Title: Protein changes in PKC-alpha knockout versus wild-type mouse retina after PMA treatment

Retinas from PKC-alpha knockout and wild-type mice were incubated for an hour ex vivo with the phorbol ester PMA, which activates conventional protein kinase C. PKC-alpha is a serine/threonine kinase that is concentrated in retinal rod bipolar cells and is thought to tune their response across light levels. Total protein from whole retinas was compared between genotypes using isobaric tags.

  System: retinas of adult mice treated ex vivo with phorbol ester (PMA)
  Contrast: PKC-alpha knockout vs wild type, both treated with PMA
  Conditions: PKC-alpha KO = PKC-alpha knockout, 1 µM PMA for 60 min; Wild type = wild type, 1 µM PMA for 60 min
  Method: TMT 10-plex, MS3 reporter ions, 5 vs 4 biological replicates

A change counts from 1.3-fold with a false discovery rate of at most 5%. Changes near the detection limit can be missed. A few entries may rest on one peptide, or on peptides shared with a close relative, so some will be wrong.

Of 4432 proteins tested, 2 were higher and 5 lower in “PKC-alpha KO” than in “Wild type”.

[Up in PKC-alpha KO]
Microtubule-associated tumor suppressor 1 homolog (Mtus1) [Q5HZI1]: 26×, 5/5 agree, q=6e-06; Neuroendocrine protein 7B2 (Scg5) [P12961]: 2×, 5/5 agree, q=0.0004.

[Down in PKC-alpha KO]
Protein kinase C alpha type (Prkca) [P20444]: 15×, 5/5 agree, q=9e-10; DnaJ homolog subfamily C member 17 (Dnajc17) [Q91WT4]: 3.1×, 5/5 agree, q=0.008; Sodium/potassium-transporting ATPase subunit alpha-2 (Atp1a2) [Q6PIE5]: 1.6×, 5/5 agree, q=0.008; Histone H3.2 (H3c2) [P84228]: 1.6×, 5/5 agree, q=0.03; DNA (cytosine-5)-methyltransferase 3A (Dnmt3a) [O88508]: 1.5×, 5/5 agree, q=0.01.

Protein kinase C alpha itself is the clearest loss, confirming the knockout; six other proteins pass the significance test. The knockout line was obtained from a repository separately from the wild-type controls and may carry genome from a different mouse strain. Large isolated changes such as that of Mtus1 could therefore reflect strain background and not PKC-alpha activity.